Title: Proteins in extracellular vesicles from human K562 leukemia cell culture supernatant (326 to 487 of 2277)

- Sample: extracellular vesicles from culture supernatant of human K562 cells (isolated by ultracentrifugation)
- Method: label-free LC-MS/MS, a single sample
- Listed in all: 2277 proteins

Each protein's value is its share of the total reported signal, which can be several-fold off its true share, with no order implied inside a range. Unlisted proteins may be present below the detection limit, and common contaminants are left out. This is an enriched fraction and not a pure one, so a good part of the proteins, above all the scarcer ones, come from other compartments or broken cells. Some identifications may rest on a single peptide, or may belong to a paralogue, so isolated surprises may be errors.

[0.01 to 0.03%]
- ABCC1 – Multidrug resistance-associated protein 1 [P33527]; annotated in: cell membrane and basolateral cell membrane
- ABCF1 – ATP-binding cassette sub-family F member 1 [Q8NE71]; annotated in: cytoplasm and nucleus
- ACACA – Acetyl-CoA carboxylase 1 [Q13085]; annotated in: cytoplasm and cytosol
- ADAM10 – Disintegrin and metalloproteinase domain-containing protein 10 [O14672]; annotated in: cell membrane and Golgi
- AFDN – Afadin [P55196]; annotated in: cell junction and adherens junction
- AGTRAP – Type-1 angiotensin II receptor-associated protein [Q6RW13]; annotated in: endoplasmic reticulum and Golgi
- AHCYL1 – S-adenosylhomocysteine hydrolase-like protein 1 [O43865]; annotated in: endoplasmic reticulum and cytoplasm
- ALDOC – Fructose-bisphosphate aldolase C [P09972]
- ALMS1 – Centrosome-associated protein ALMS1 [Q8TCU4]; annotated in: cytoplasm and cytoskeleton
- ANXA3 – Annexin A3 [P12429]
- AP2A1 – AP-2 complex subunit alpha-1 [O95782]; annotated in: cell membrane and membrane
- AP2M1 – AP-2 complex subunit mu [Q96CW1]; annotated in: cell membrane and membrane
- ARG1 – Arginase-1 [P05089]; annotated in: cytoplasm and cytoplasmic granule
- ARHGAP27 – Rho GTPase-activating protein 27 [Q6ZUM4]; annotated in: cytoplasm and membrane
- ATIC – Bifunctional purine biosynthesis protein ATIC [P31939]; annotated in: cytoplasm and cytosol
- ATP2A2 – Sarcoplasmic/endoplasmic reticulum calcium ATPase 2 [P16615]; annotated in: endoplasmic reticulum and sarcoplasmic reticulum membrane
- ATP6V1A – V-type proton ATPase catalytic subunit A [P38606]; annotated in: cytoplasm and cytosol
- ATP6V1B2 – V-type proton ATPase subunit B, brain isoform [P21281]; annotated in: apical cell membrane and melanosome
- ATP6V1G1 – V-type proton ATPase subunit G 1 [O75348]; annotated in: apical cell membrane
- AVL9 – Late secretory pathway protein AVL9 homolog [Q8NBF6]; annotated in: recycling endosome and membrane
- BCAP31 – B-cell receptor-associated protein 31 [P51572]; annotated in: endoplasmic reticulum
- BLVRB – Flavin reductase (NADPH) [P30043]; annotated in: cytoplasm
- BUB3 – Mitotic checkpoint protein BUB3 [O43684]; annotated in: nucleus and chromosome
- C3 – Complement C3 [P01024]; annotated in: secreted and cell surface
- CALR – Calreticulin [P27797]; annotated in: endoplasmic reticulum and cytoplasm
- CAPN1 – Calpain-1 catalytic subunit [P07384]; annotated in: cytoplasm and cell membrane
- CAPZB – F-actin-capping protein subunit beta [P47756]; annotated in: cytoplasm and cytoskeleton
- CAT – Catalase [P04040]; annotated in: peroxisome
- CBS – Cystathionine beta-synthase [P35520]; annotated in: cytoplasm and nucleus
- CD109 – CD109 antigen [Q6YHK3]; annotated in: cell membrane
- CD2AP – CD2-associated protein [Q9Y5K6]; annotated in: cytoplasm and cytoskeleton
- CD58 – Lymphocyte function-associated antigen 3 [P19256]; annotated in: cell membrane
- CHMP2B – Charged multivesicular body protein 2b [Q9UQN3]; annotated in: cytoplasm and cytosol
- CHMP3 – Charged multivesicular body protein 3 [Q9Y3E7]; annotated in: cytoplasm and cytosol
- CHMP5 – Charged multivesicular body protein 5 [Q9NZZ3]; annotated in: cytoplasm and cytosol
- CHMP6 – Charged multivesicular body protein 6 [Q96FZ7]; annotated in: endomembrane system and endosome membrane
- CNP – 2',3'-cyclic-nucleotide 3'-phosphodiesterase [P09543]; annotated in: membrane and melanosome
- COPA – Coatomer subunit alpha [P53621]; annotated in: cytoplasm and Golgi
- COPB1 – Coatomer subunit beta [P53618]; annotated in: cytoplasm and Golgi
- CSE1L – Exportin-2 [P55060]; annotated in: cytoplasm and nucleus
- CTSZ – Cathepsin Z [Q9UBR2]; annotated in: lysosome
- CTU1 – Cytoplasmic tRNA 2-thiolation protein 1 [Q7Z7A3]; annotated in: cytoplasm
- DNMT1 – DNA (cytosine-5)-methyltransferase 1 [P26358]; annotated in: nucleus
- EFTUD2 – 116 kDa U5 small nuclear ribonucleoprotein component [Q15029]; annotated in: nucleus
- EHD1 – EH domain-containing protein 1 [Q9H4M9]; annotated in: recycling endosome membrane and early endosome membrane
- EIF2S1 – Eukaryotic translation initiation factor 2 subunit 1 [P05198]; annotated in: cytoplasm and stress granule
- EIF3A – Eukaryotic translation initiation factor 3 subunit A [Q14152]; annotated in: cytoplasm
- EIF3CL – Eukaryotic translation initiation factor 3 subunit C-like protein [B5ME19]; annotated in: cytoplasm
- EIF3L – Eukaryotic translation initiation factor 3 subunit L [Q9Y262]; annotated in: cytoplasm
- ESYT1 – Extended synaptotagmin-1 [Q9BSJ8]; annotated in: endoplasmic reticulum and cell membrane
- FDPS – Farnesyl pyrophosphate synthase [P14324]; annotated in: cytoplasm
- FLNC – Filamin-C [Q14315]; annotated in: cytoplasm and membrane
- GABARAP – Gamma-aminobutyric acid receptor-associated protein [O95166]; annotated in: cytoplasmic vesicle and autophagosome membrane
- GANAB – Neutral alpha-glucosidase AB [Q14697]; annotated in: endoplasmic reticulum and Golgi
- GAPDH – Glyceraldehyde-3-phosphate dehydrogenase [P04406]; annotated in: cytoplasm and cytosol
- GART – Trifunctional purine biosynthetic protein adenosine-3 [P22102]
- GNA13 – Guanine nucleotide-binding protein subunit alpha-13 [Q14344]; annotated in: cell membrane and melanosome
- GNAS – Guanine nucleotide-binding protein G(s) subunit alpha isoforms XLas [Q5JWF2]; annotated in: cell membrane and apical cell membrane
- GOLGA7 – Golgin subfamily A member 7 [Q7Z5G4]; annotated in: Golgi
- HFM1 – Probable ATP-dependent DNA helicase HFM1 [A2PYH4]
- HNRNPA3 – Heterogeneous nuclear ribonucleoprotein A3 [P51991]; annotated in: nucleus
- HNRNPK – Heterogeneous nuclear ribonucleoprotein K [P61978]; annotated in: cytoplasm and nucleus
- HSPA2 – Heat shock-related 70 kDa protein 2 [P54652]; annotated in: cytoplasm and cytoskeleton
- HYOU1 – Hypoxia up-regulated protein 1 [Q9Y4L1]; annotated in: endoplasmic reticulum
- IGSF3 – Immunoglobulin superfamily member 3 [O75054]; annotated in: membrane
- IQGAP1 – Ras GTPase-activating-like protein IQGAP1 [P46940]; annotated in: cell membrane and nucleus
- ITGB3 – Integrin beta-3 [P05106]; annotated in: cell membrane and cell projection
- KCNA7 – Potassium voltage-gated channel subfamily A member 7 [Q96RP8]; annotated in: membrane
- KIDINS220 – Kinase D-interacting substrate of 220 kDa [Q9ULH0]; annotated in: membrane and late endosome
- KPNB1 – Importin subunit beta-1 [Q14974]; annotated in: cytoplasm and nucleus
- KRT8 – Keratin, type II cytoskeletal 8 [P05787]; annotated in: cytoplasm and nucleus
- LAMB1 – Laminin subunit beta-1 [P07942]; annotated in: secreted and extracellular space
- LCP1 – Plastin-2 [P13796]; annotated in: cytoplasm and cytoskeleton
- LMAN2 – Vesicular integral-membrane protein VIP36 [Q12907]; annotated in: endoplasmic reticulum and Golgi
- LMNA – Prelamin-A/C [P02545]; annotated in: nucleus and nucleoplasm
- LOXL4 – Lysyl oxidase homolog 4 [Q96JB6]; annotated in: secreted and extracellular space
- LRBA – Lipopolysaccharide-responsive and beige-like anchor protein [P50851]; annotated in: cell membrane and endoplasmic reticulum
- LYN – Tyrosine-protein kinase Lyn [P07948]; annotated in: cell membrane and nucleus
- LYZ – Lysozyme C [P61626]; annotated in: secreted
- MCM2 – DNA replication licensing factor MCM2 [P49736]; annotated in: nucleus and chromosome
- MCM3 – DNA replication licensing factor MCM3 [P25205]; annotated in: nucleus and chromosome
- MCM4 – DNA replication licensing factor MCM4 [P33991]; annotated in: nucleus and chromosome
- MCM7 – DNA replication licensing factor MCM7 [P33993]; annotated in: nucleus and chromosome
- MITD1 – MIT domain-containing protein 1 [Q8WV92]; annotated in: late endosome membrane and midbody
- NDRG3 – Protein NDRG3 [Q9UGV2]
- NRAS – GTPase NRas [P01111]; annotated in: cell membrane and Golgi
- NUDC – Nuclear migration protein nudC [Q9Y266]; annotated in: cytoplasm and cytoskeleton
- OLA1 – Obg-like ATPase 1 [Q9NTK5]; annotated in: cytoplasm and nucleus
- P4HB – Protein disulfide-isomerase [P07237]; annotated in: endoplasmic reticulum and melanosome
- PACSIN2 – Protein kinase C and casein kinase substrate in neurons protein 2 [Q9UNF0]; annotated in: cytoplasm and cytoskeleton
- PDIA4 – Protein disulfide-isomerase A4 [P13667]; annotated in: endoplasmic reticulum and melanosome
- PGAM5 – Serine/threonine-protein phosphatase PGAM5, mitochondrial [Q96HS1]; annotated in: mitochondrion
- PI4K2A – Phosphatidylinositol 4-kinase type 2-alpha [Q9BTU6]; annotated in: Golgi and membrane raft
- PI4KA – Phosphatidylinositol 4-kinase alpha [P42356]; annotated in: cytoplasm and cell membrane
- PKDREJ – Polycystin family receptor for egg jelly [Q9NTG1]; annotated in: cell membrane and cytoplasmic vesicle
- PKP1 – Plakophilin-1 [Q13835]; annotated in: cell junction and desmosome
- PLEC – Plectin [Q15149]; annotated in: cytoplasm and cytoskeleton
- PPP2R2A – Serine/threonine-protein phosphatase 2A 55 kDa regulatory subunit B alpha isoform [P63151]
- PRKAR1A – cAMP-dependent protein kinase type I-alpha regulatory subunit [P10644]; annotated in: cell membrane
- PRMT1 – Protein arginine N-methyltransferase 1 [Q99873]; annotated in: nucleus and nucleoplasm
- PRMT5 – Protein arginine N-methyltransferase 5 [O14744]; annotated in: cytoplasm and nucleus
- PRPF19 – Pre-mRNA-processing factor 19 [Q9UMS4]; annotated in: nucleus and nucleoplasm
- PSAT1 – Phosphoserine aminotransferase [Q9Y617]
- PSMA7 – Proteasome subunit alpha type-7 [O14818]; annotated in: cytoplasm and nucleus
- PSMB1 – Proteasome subunit beta type-1 [P20618]; annotated in: cytoplasm and nucleus
- PSMC1 – 26S proteasome regulatory subunit 4 [P62191]; annotated in: cytoplasm and nucleus
- PSMC2 – 26S proteasome regulatory subunit 7 [P35998]; annotated in: cytoplasm
- PSMD1 – 26S proteasome non-ATPase regulatory subunit 1 [Q99460]
- PSMD12 – 26S proteasome non-ATPase regulatory subunit 12 [O00232]
- PSME3 – Proteasome activator complex subunit 3 [P61289]; annotated in: nucleus and cytoplasm
- PTK7 – Inactive tyrosine-protein kinase 7 [Q13308]; annotated in: membrane and cell junction
- PTPN23 – Tyrosine-protein phosphatase non-receptor type 23 [Q9H3S7]; annotated in: nucleus and cytoplasm
- RAB10 – Ras-related protein Rab-10 [P61026]; annotated in: cytoplasmic vesicle membrane and Golgi
- RAB14 – Ras-related protein Rab-14 [P61106]; annotated in: recycling endosome and early endosome membrane
- RAB2A – Ras-related protein Rab-2A [P61019]; annotated in: endoplasmic reticulum and melanosome
- RAB35 – Ras-related protein Rab-35 [Q15286]; annotated in: cell membrane and membrane
- RDX – Radixin [P35241]; annotated in: cell membrane and cytoplasm
- RIMBP3C – RIMS-binding protein 3C [A6NJZ7]; annotated in: cytoplasm and cytoskeleton
- RPA1 – Replication protein A 70 kDa DNA-binding subunit [P27694]; annotated in: nucleus and pml body
- RPL11 – Large ribosomal subunit protein uL5 [P62913]; annotated in: nucleus and nucleolus
- RPL14 – Large ribosomal subunit protein eL14 [P50914]; annotated in: cytoplasm
- RPL18A – Large ribosomal subunit protein eL20 [Q02543]; annotated in: cytoplasm
- RPL26 – Large ribosomal subunit protein uL24 [P61254]; annotated in: cytoplasm
- RPL32 – Large ribosomal subunit protein eL32 [P62910]; annotated in: cytoplasm
- RPLP0 – Large ribosomal subunit protein uL10 [P05388]; annotated in: nucleus and cytoplasm
- RPS13 – Small ribosomal subunit protein uS15 [P62277]; annotated in: cytoplasm and nucleus
- RPS15A – Small ribosomal subunit protein uS8 [P62244]; annotated in: cytoplasm and nucleus
- RPS25 – Small ribosomal subunit protein eS25 [P62851]; annotated in: cytoplasm
- RPS7 – Small ribosomal subunit protein eS7 [P62081]; annotated in: cytoplasm and cytoskeleton
- RPSA – Small ribosomal subunit protein uS2 [P08865]; annotated in: cell membrane and cytoplasm
- RTN4 – Reticulon-4 [Q9NQC3]; annotated in: endoplasmic reticulum and cell membrane
- S100A11 – Protein S100-A11 [P31949]; annotated in: cytoplasm and nucleus
- S100A9 – Protein S100-A9 [P06702]; annotated in: secreted and cytoplasm
- SCAMP4 – Secretory carrier-associated membrane protein 4 [Q969E2]; annotated in: membrane
- SERPINB6 – Serpin B6 [P35237]; annotated in: cytoplasm
- SET – Protein SET [Q01105]; annotated in: cytoplasm and cytosol
- SH3GL1 – Endophilin-A2 [Q99961]; annotated in: cytoplasm and early endosome membrane
- SLC38A5 – Sodium-coupled neutral amino acid transporter 5 [Q8WUX1]; annotated in: cell membrane
- SNAP23 – Synaptosomal-associated protein 23 [O00161]; annotated in: cell membrane and synapse
- SNRNP70 – U1 small nuclear ribonucleoprotein 70 kDa [P08621]; annotated in: nucleus and nucleoplasm
- SNRPD1 – Small nuclear ribonucleoprotein Sm D1 [P62314]; annotated in: cytoplasm and cytosol
- SQSTM1 – Sequestosome-1 [Q13501]; annotated in: cytoplasmic vesicle and autophagosome
- SRSF2 – Serine/arginine-rich splicing factor 2 [Q01130]; annotated in: nucleus and nucleoplasm
- SRSF4 – Serine/arginine-rich splicing factor 4 [Q08170]; annotated in: nucleus
- SSB – Lupus La protein [P05455]; annotated in: nucleus
- SSBP1 – Single-stranded DNA-binding protein, mitochondrial [Q04837]; annotated in: mitochondrion
- SYNGR2 – Synaptogyrin-2 [O43760]; annotated in: cytoplasmic vesicle membrane and cytoplasmic vesicle
- TARS1 – Threonine--tRNA ligase 1, cytoplasmic [P26639]; annotated in: cytoplasm
- TMED9 – Transmembrane emp24 domain-containing protein 9 [Q9BVK6]; annotated in: endoplasmic reticulum and Golgi
- TMEM30A – Cell cycle control protein 50A [Q9NV96]; annotated in: membrane and cell membrane
- TNFRSF8 – Tumor necrosis factor receptor superfamily member 8 [P28908]; annotated in: cell membrane and cytoplasm
- UBA1 – Ubiquitin-like modifier-activating enzyme 1 [P22314]; annotated in: cytoplasm and mitochondrion
- UBE2L3 – Ubiquitin-conjugating enzyme E2 L3 [P68036]; annotated in: nucleus and cytoplasm
- UPF1 – Regulator of nonsense transcripts 1 [Q92900]; annotated in: cytoplasm and p-body
- UROD – Uroporphyrinogen decarboxylase [P06132]; annotated in: cytoplasm and cytosol
- USP14 – Ubiquitin carboxyl-terminal hydrolase 14 [P54578]; annotated in: cytoplasm and cell membrane
- VAPA – Vesicle-associated membrane protein-associated protein A [Q9P0L0]; annotated in: endoplasmic reticulum and cell membrane
- VPS28 – Vacuolar protein sorting-associated protein 28 homolog [Q9UK41]; annotated in: cell membrane and late endosome membrane
- WDR1 – WD repeat-containing protein 1 [O75083]; annotated in: cytoplasm and cytoskeleton
- XRCC6 – X-ray repair cross-complementing protein 6 [P12956]; annotated in: nucleus and chromosome
- YWHAB – 14-3-3 protein beta/alpha [P31946]; annotated in: cytoplasm and melanosome
- YWHAH – 14-3-3 protein eta [Q04917]